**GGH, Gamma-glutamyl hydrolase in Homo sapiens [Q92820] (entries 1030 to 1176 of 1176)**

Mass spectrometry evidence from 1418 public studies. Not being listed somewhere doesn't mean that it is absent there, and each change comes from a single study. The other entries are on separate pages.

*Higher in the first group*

  human PaTu-8988T pancreatic cancer cells; 5 uM brequinar (24 h) vs DMSO: 1.8-fold (n=3)
  human ReNcell neural stem cells differentiated into neurons; day 18 vs day 0 of neuronal induction, 2D culture: 1.7-fold (n=2)
  human ReNcell neural stem cells differentiated into neurons; day 3 vs day 0 of neuronal induction, 3D culture: 2.1-fold (n=2)
  human ReNcell neural stem cells differentiated into neurons; day 8 vs day 0 of neuronal induction, 3D culture: 2.1-fold (n=2)
  human ReNcell neural stem cells differentiated into neurons; day 18 vs day 0 of neuronal induction, 3D culture: 1.9-fold (n=2)
  human RPE1 cells arrested in G1 with palbociclib; palbociclib 6 days vs 2 days: 1.4-fold (n=3)
  human RPE1 cells arrested in G1 with palbociclib; palbociclib alone (enlarged) vs palbociclib plus Torin1 for 6 days: 1.3-fold (n=3)
  in vitro differentiated human SGBS adipocytes; 10 µM TBBPA vs DMSO (8 days): 1.7-fold (n=4)
  human SH-SY5Y neuroblastoma cells; differentiated vs undifferentiated, wild type: 1.7-fold (n=3)
  human SH-SY5Y neuroblastoma cells; retinoic acid in 10% FBS for 6 days vs undifferentiated: 2.4-fold (n=3)
  human SH-SY5Y neuroblastoma cells; retinoic acid then retinoic acid plus TPA in 10% FBS for 6 days vs undifferentiated: 2.2-fold (n=3)
  human SH-SY5Y neuroblastoma cells; retinoic acid in 3% FBS for 6 days vs undifferentiated: 2.5-fold (n=3)
  human SH-SY5Y neuroblastoma cells; retinoic acid then retinoic acid plus TPA in 3% FBS for 6 days vs undifferentiated: 2.4-fold (n=3)
  skin tape strips from adults with moderate-to-severe atopic dermatitis, abrocitinib arm; abrocitinib 4 weeks vs before treatment, lesional skin: 3.2-fold (n=11)
  sonicate fluid from arthroplasty components removed at revision surgery from people; periprosthetic joint infection vs non-infectious arthroplasty failure: 2-fold (n=24)
  human pluripotent stem cells differentiating into cerebral organoids; 4 days vs 0 min of differentiation: 1.8-fold (n=4)
  human pluripotent stem cells differentiating into cerebral organoids; 8 days vs 0 min of differentiation: 2.5-fold (n=4)
  patient-derived SU-DIPGXIII diffuse midline glioma cells; FB23-2 (8 µM, 24 h) vs DMSO: 2.9-fold (n=3)
  human SW620 colorectal cancer cells; oxaliplatin vs untreated, both with scramble siRNA: 2.2-fold (n=3)
  human SW620 colorectal cancer cells; oxaliplatin vs untreated, both with OGT knockdown: 2.7-fold (n=3)
  human THP-1 cells; Semliki Forest virus infection vs mock: 1.6-fold (n=4)
  human THP-1 leukemia cells; ERAP1 inhibitor compound 3 (10 µM, 6 days) vs DMSO control: 1.6-fold (n=3)
  PMA-differentiated human THP-1 macrophages; MVA infection (12 h) vs mock-infected (12 h): 1.6-fold (n=2)
  PMA-differentiated human THP-1 macrophages; MVA infection with cytosine arabinoside (12 h) vs mock-infected (12 h): 1.6-fold (n=2)
  human naive pluripotent stem cells differentiated in 2D culture toward trophectoderm; 2% DMSO vs N2B27 medium without DMSO: 2.4-fold
  human U251 glioblastoma cells under continuous temozolomide treatment; temozolomide for 6 days vs untreated: 1.7-fold (n=5)
  human U251 glioblastoma cells under continuous temozolomide treatment; temozolomide for 10 days vs untreated: 1.7-fold (n=5)
  human U251 glioblastoma cells under continuous temozolomide treatment; temozolomide for 13 days vs untreated: 1.6-fold (n=5)
  chromatin fraction of human U2OS cells; H2O2 (60 min) vs untreated: 1.9-fold (n=4)
  tissue-engineered human veins; reconditioning with whole blood vs decellularized: 2.5-fold (n=15)
  secreted proteins in culture medium of human WI-26 fibroblasts; GRASP55 knockout vs wild type: 1.9-fold (n=4)

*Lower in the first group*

  human A549 lung adenocarcinoma cells; bleomycin (60 ug/mL, 72 h) vs DMSO control: 2.2-fold (n=5)
  primary human brain astrocytes cultured from healthy cortical tissue; SARS-CoV-2 infection vs mock: 1.5-fold (n=3)
  primary B cells isolated from human peripheral blood and cultured; EBV infection (2 days) vs uninfected: 1.5-fold (n=3)
  circulating extracellular vesicles from blood plasma of preterm neonates vs circulating extracellular vesicles from blood plasma of term neonates; preterm vs term birth, on day 1 of life: 1.9-fold (n=5)
  low molecular weight protein fraction of human serum; gastric carcinoma after surgery vs healthy controls: 1.7-fold (n=13)
  serum from infants in a mother-infant cohort; 12 months of age vs 3 months of age: 2.5-fold (n=22)
  human bone marrow-derived mesenchymal stromal cells expanded in culture; adipogenic differentiation (14 days) vs undifferentiated: 2-fold (n=5)
  human Calu-3 lung adenocarcinoma cells; ancestral SARS-CoV-2 (7 days) vs UV-inactivated ancestral virus: 1.3-fold (n=3)
  human Calu-3 lung adenocarcinoma cells; ancestral SARS-CoV-2 (7 days) vs not infected: 1.3-fold (n=3)
  human Calu-3 lung adenocarcinoma cells; alpha variant SARS-CoV-2 (7 days) vs not infected: 1.4-fold (n=3)
  brain microvessels isolated from post-mortem human cortex; development group (neonates and infants) vs children and adults: 5.2-fold (n=10)
  colon mucosa from surgical resections of humans; inflamed Crohn's disease vs non-IBD control: 1.9-fold (n=8)
  human colorectal cancer patient-derived organoid cells; IKKα knockout vs wild type: 1.8-fold (n=3)
  primary human coronary artery endothelial cells cultured for 7 days; 1% O2 vs 20% O2 for 7 days: 1.9-fold (n=5)
  normal human dermal fibroblasts cultured in vitro; conversion into adipocyte-like cells vs non-converted fibroblasts: 2.6-fold (n=6)
  human HAP1 cells; USP18 knockout vs wild type, both treated with IFN: 1.8-fold (n=3)
  human HCT116 colorectal cancer cells; BRG1 knockout after 8 months vs early time point: 1.7-fold (n=2)
  extracellular vesicles from human HEK-293T cells; TSPAN2 overexpression vs CD63 overexpression: 3.3-fold (n=3)
  human HEK293T cells; MG132 vs DMSO in complete medium: 1.7-fold (n=4)
  lysosomes purified from human HEK293T cells; LYSET knockout vs wild type: 14-fold (n=3)
  culture medium of differentiated human HepaRG cells; 10 µM tebufenpyrad vs DMSO solvent control, 24 h: 2.8-fold (n=3)
  secretome (conditioned medium) of human Huh-7 cells; 5 uM alpha-amanitin (24 h) vs DMSO control: 2.3-fold (n=2)
  human induced pluripotent stem cells 201B7 vs human dermal fibroblasts HDF1388 in culture; iPSC 201B7 vs parental dermal fibroblasts: 1.8-fold (n=3)
  human iPSC-derived cardiomyocytes; day 60 vs day 5 of maturation, wild type: 1.7-fold (n=3)
  human induced pluripotent stem cells differentiated into keratinocytes in culture; passage 0 vs day 17 of differentiation: 1.5-fold (n=5)
  human K029A melanoma cells; chronic BRAF-inhibitor resistant vs parental, both DMSO-treated: 4.3-fold (n=3)
  lysosomes isolated by Lyso-IP from human K562 CRISPRi cells (total lysosomal extract); ATP6V1E1 knockdown vs non-targeting control: 4.3-fold (n=3)
  adjacent non-tumour kidney tissue from patients with chromophobe renal cell carcinoma; chromophobe renal cell carcinoma tumour vs adjacent healthy kidney tissue: 27-fold (n=10)
  left ventricular myocardial tissue of human adults; aortic valve stenosis vs mitral valve regurgitation: 1.9-fold (n=17)
  human LNCaP prostate cancer cells grown as 3D organoids in matrix; bicalutamide-resistant vs parental: 1.7-fold (n=4)
  human LNCaP prostate cancer cells grown as 3D organoids in matrix; apalutamide-resistant vs parental: 1.5-fold (n=4)
  monocyte-derived myeloid cells from healthy human blood donors vs monocytes from healthy human blood donors; M1 macrophages vs monocytes: 3.4-fold (n=3)
  monocyte-derived myeloid cells from healthy human blood donors vs monocytes from healthy human blood donors; M2 macrophages vs monocytes: 5.6-fold (n=3)
  IL-2 expanded human MAIT cells isolated from blood and cultured; stimulation (anti-CD3/CD28, IL-12, IL-18, 18 h) vs IL-2 only: 1.6-fold (n=4)
  human MCF7 breast cancer cells; long-term estrogen-deprived (LTED) vs parental, both serum-starved and unstimulated: 2.7-fold (n=3)
  human MCF7 breast cancer cells; long-term estrogen-deprived (LTED) cells in their own estrogen-free medium vs parental cells in normal medium: 1.9-fold (n=3)
  human MCF7 breast cancer cells; long-term estrogen deprivation vs parental regular medium: 2.8-fold (n=3)
  serum-free culture medium of human MDA-MB-231 breast cancer cells; palbociclib (7 days) vs DMSO: 1.6-fold (n=3)
  human MDA-MB-231 breast cancer cells vs human MCF-10A breast epithelial cells; MDA-MB-231 triple-negative breast cancer cells vs non-tumorigenic MCF-10A cells: 8.1-fold (n=9)
  human MM.1S multiple myeloma cells; pomalidomide (24 h) vs DMSO: 1.8-fold (n=2)
  human MM.1S multiple myeloma cells; palbociclib (24 h) vs DMSO: 1.6-fold (n=2)
  human MM.1S multiple myeloma cells; YKL-06-102 (24 h) vs DMSO: 1.5-fold (n=2)
  primary human myotubes differentiated in culture from skeletal muscle myoblasts in serum-free medium; IGF1 supplementation vs none, day 3 of differentiation: 1.6-fold (n=4)
  culture supernatant of human N/TERT keratinocytes grown on fibronectin; HPV8-E7 wild type vs empty vector: quantified only in empty vector (n=6)
  pancreatic cells differentiated in vitro from human embryonic stem cell line HUES8; day 59 duct-like organoids vs day 13 pancreatic progenitors: 2-fold (n=3)
  conditioned medium of human pancreatic stellate cells; SHP099 vs DMSO: 2.4-fold (n=3)
  human induced pluripotent stem cell-derived retinal pigment epithelium monolayers; 48 h after enzymatic dissociation vs undissociated monolayer: 1.7-fold (n=3)
  human SKOV3-IP1 ovarian cancer cells; 500 nM decitabine vs untreated: 1.6-fold (n=3)
  sputum of adults and adolescents; primary ciliary dyskinesia vs cystic fibrosis before therapy: 1.7-fold (n=29)
  in vitro stimulated primary human T cells; chronic vs acute stimulation at day 8: 1.6-fold (n=3)
  culture supernatant of human THP-1 cells; TNF plus cycloheximide (24 h) vs before treatment: 1.9-fold (n=4)
  serum-free conditioned medium from PMA-differentiated human THP-1 macrophages; M1 polarisation (IFN-γ and LPS) vs unpolarised M0: quantified only in M0 (n=3)
  urine of adult people; CKD stage 5 vs CKD stage 1: 2.8-fold (n=9)

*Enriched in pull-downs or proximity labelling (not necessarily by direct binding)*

  anti-HA pull-downs from human A549 cells expressing HA-tagged viral proteins; HA-SARS-CoV ORF8 pull-down vs control pull-down: quantified only in SARS ORF8 (n=4)
  anti-HA Lyso-IP from human ARPE19 cells; TMEM192-HA Lyso-IP of wild type cells vs cells without HA tag: 9-fold (n=4)
  anti-FLAG pull-downs from human cells expressing FLAG-tagged constructs; RP11-433J24.5 microprotein pull-down vs FLAG control: quantified only in RP11-433J24.5 bait (n=3)
  neutravidin pull-downs of clicked probe-labeled proteins from human epithelial cancer cells; x-alk-TA probe with UV vs without UV: 5.3-fold (n=4)
  lysosome immunoprecipitates (LysoIP, HA-tagged) from patient-derived glioblastoma stem-like cells vs FLAG-tag control immunoprecipitates from patient-derived glioblastoma stem-like cells; HA lysosome IP vs FLAG control IP, both DMSO-treated: 90-fold (n=4)
  lysosome immunoprecipitates (LysoIP, HA-tagged) from patient-derived glioblastoma stem-like cells vs FLAG-tag control immunoprecipitates from patient-derived glioblastoma stem-like cells; HA lysosome IP vs FLAG control IP, both mepazine-treated: 55-fold (n=4)
  anti-ALFA pull-downs from human HEK293T CNX knockout cells; ALFA-calnexin pull-down vs empty vector pull-down: quantified only in ALFA-CNX (n=3)
  lysosome immunoprecipitations from human 293T cells expressing tagged TMEM192; TMEM192-3xHA vs TMEM192-2xFLAG IP, in parental cells: 1300-fold (n=4)
  lysosome immunoprecipitations from human 293T cells expressing tagged TMEM192; TMEM192-3xHA vs TMEM192-2xFLAG IP, in TECPR2 mutant cells: 610-fold (n=4)
  culture medium of human 293T cells; biotinylated glycoproteins vs non-biotinylated background, parental cells: 39-fold (n=4)
  culture medium of human 293T cells; biotinylated glycoproteins vs non-biotinylated background, TECPR2 mutant cells: 44-fold (n=4)
  anti-myc pull-downs from human HEK293T cells; EMC1-myc (Bpa variants) pull-down vs empty vector control: 3.7-fold (n=4)
  probe-labelled protein enrichments from human HEK293T cells; proN6pA probe (100 µM) vs DMSO: 2.6-fold (n=4)
  StcE E447D mucin pull-downs from human K562 leukemia cell lysate vs human K562 leukemia cell lysate; StcE E447D pull-down vs unenriched lysate: 6.9-fold (n=3)
  DNA-bait pull-downs from extracts of human acute leukemia cells; wild-type consensus motif bait vs mutated consensus motif bait: quantified only in consensus wild-type (n=4)
  streptavidin pull-downs from patient-derived glioblastoma culture U3017MG; endocytosed biotinylated capture vs control capture, hypoxia: 13-fold (n=3)
  primary high-grade serous ovarian cancer cells derived from patient ascites and cultured ex vivo; 3D spheres enriched for cancer stem cells vs adherent 2D culture: 3-fold (n=10)

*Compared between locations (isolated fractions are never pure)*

  Homo sapiens; embryonal carcinoma cells vs foreskin fibroblasts: 3.4-fold higher (n=3)
  Homo sapiens A549 cells; late vs early endosomes, infected without amphotericin B: 6.4-fold higher (n=3)
  Homo sapiens; primary adipocytes vs stromal vascular fraction: 4.2-fold lower (n=7)
  guanidine-HCl extracts of thoracic aortic aneurysm tissue from patients; heparin cation exchange peak vs protein extract: 5.6-fold higher (n=4)
  archival FFPE triple-negative breast cancer tissue, laser-microdissected cellular neighborhoods; immune-enriched vs tumor-enriched cellular neighborhood: 6.1-fold higher (n=4)
  Homo sapiens culture medium; CAF secretome vs colorectal cancer cell secretome: 1.6-fold lower (n=9)
  Homo sapiens CD4+ T cells; nucleus vs cytosol, resting cells: 1.8-fold lower (n=3)
  Homo sapiens cerebrospinal fluid; extracellular vesicles vs input CSF: 3.8-fold lower (n=2, technical repeats)
  conditioned medium of human DiFi colorectal cancer cells; exomeres vs extracellular vesicle pellet, 2D culture: 4.9-fold higher (n=3)
  conditioned medium of human DiFi colorectal cancer cells; supermeres vs extracellular vesicle pellet, 2D culture: 8.4-fold higher (n=3)
  conditioned medium of human DiFi colorectal cancer cells; exomeres vs extracellular vesicle pellet, 3D culture: 2.2-fold higher (n=3)
  conditioned medium of human DiFi colorectal cancer cells; supermeres vs extracellular vesicle pellet, 3D culture: 2.3-fold higher (n=3); this study has 2 more such comparisons
  Homo sapiens; fibroblasts vs embryonic stem cells: 1.9-fold higher (n=3)
  laser-capture microdissected formalin-fixed lung tissue from humans; fibroblastic foci vs IPF alveoli: 2.2-fold lower (n=12)
  Homo sapiens; fibroblasts vs iPSCs: 2.9-fold higher (n=3)
  Homo sapiens; foreskin fibroblasts vs H9 embryonic stem cells: 1.4-fold higher (n=3)
  Homo sapiens; foreskin fibroblasts vs HS980 embryonic stem cells: 1.5-fold higher (n=3)
  Homo sapiens HEK293F cells; nuclear fraction vs cytoplasmic fraction: 7.1-fold lower (n=4)
  Homo sapiens; hepatic stellate cells vs hepatocytes: 8.1-fold lower (n=3)
  Homo sapiens; HepG2 cells vs PH5CH hepatocytes: 2-fold higher (n=3)
  Homo sapiens; HLE cells vs PH5CH hepatocytes: 2.2-fold lower (n=3)
  Homo sapiens; HT-29 cells vs iPSCs: 2.1-fold lower (n=3)
  Homo sapiens; hiPS cells vs HEK293 cells, both carrying inducible KRAB-dCas9: 3.5-fold lower (n=3)
  Homo sapiens iPSC-derived cortical neurons; neurites vs somata, wild-type ZNF804A: 2.4-fold lower (n=5)
  Homo sapiens; KURAMOCHI vs OVSAHO cells: 1.6-fold lower (n=6)
  Homo sapiens; KURAMOCHI vs NIHOVCAR3 cells: 1.8-fold lower (n=6)
  Homo sapiens; KURAMOCHI vs CAOV3 cells: 3.5-fold lower (n=6)
  Homo sapiens; liver sinusoidal endothelial cells vs hepatocytes: 5.9-fold lower (n=3)
  Homo sapiens; low-density vs normal-density neutrophils, both from G-CSF-treated donors: 1.9-fold lower (n=6)
  Homo sapiens; MCF-7 vs HEK293 cells: 2-fold lower (n=3)
  extracellular vesicles from human MDA-MB-231 breast cancer cells; MoVes vs small EVs: 4-fold higher (n=3)
  serum-free conditioned medium of human MRC5 lung fibroblasts; extracellular vesicle fraction vs soluble factor fraction: 3.9-fold lower (n=5)
  human neural stem cells; nucleus vs cytosol: 2.1-fold lower (n=4)
  Homo sapiens; hSYN1::dTomato+ neurons vs SOX2::EGFP+ progenitors at day 90: 1.3-fold higher (n=3)
  Homo sapiens; hSYN1::dTomato+ neurons vs SOX2::EGFP+ progenitors at day 120: 1.4-fold higher (n=3)
  Homo sapiens; ductal organoids vs exocrine tissue: 2.5-fold higher (n=2)
  Homo sapiens; islets vs exocrine tissue, non-pregnant: 2.1-fold lower (n=6)
  Homo sapiens; stroma vs tumor epithelium: 2.1-fold higher (n=15)
  Homo sapiens; PC3 vs 22RV1 cells, both vehicle controls in full medium: 3.1-fold lower (n=2)
  Homo sapiens; RKO cells vs iPSCs: 2.4-fold higher (n=3)
  Homo sapiens cell surface; RS4;11 B-ALL cells vs EBV B lymphoblastoid cells: 9.7-fold higher (n=3)
  Homo sapiens; skull vs pelvis: 1.9-fold lower (n=15)
  Homo sapiens; skull vs vertebra: 1.8-fold lower (n=15)
  Homo sapiens; whole adipose tissue vs stromal vascular fraction: 2.2-fold lower (n=7)

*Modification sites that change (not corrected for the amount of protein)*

  K287 acetylation (Q92820): human HAP1 cells; HDAC2 knockout with catalytically inactive HDAC2 vs wild type: 1.8-fold higher (n=3)
  K49 acetylation (Q92820): human HAP1 cells; HDAC3 knockout with catalytically inactive HDAC3 vs wild type: 1.5-fold lower (n=3)